VIT_03s0038g01440 – Nucleoside phosphorylase domain-containing protein, Vitis vinifera

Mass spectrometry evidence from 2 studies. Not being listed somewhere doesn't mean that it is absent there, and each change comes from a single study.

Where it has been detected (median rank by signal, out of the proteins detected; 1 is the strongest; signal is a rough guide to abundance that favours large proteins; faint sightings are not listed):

• berry skin	#270 of 1000 (1 study)
• berry mesocarp	#330 of 1400 (1 study)
• berry skin (Vitis vinifera with Vitis berlandieri with Vitis riparia)	#350 of 1000 (1 study)
• berry skin (Vitis vinifera with Vitis labrusca)	#310 of 820 (1 study)

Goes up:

• veraison vs pre-veraison, in berry mesocarp of Niagara Rosada grapevine: 1.6× (n=3)
• post-veraison vs pre-veraison, in berry mesocarp of Niagara Rosada grapevine: 1.8× (n=3)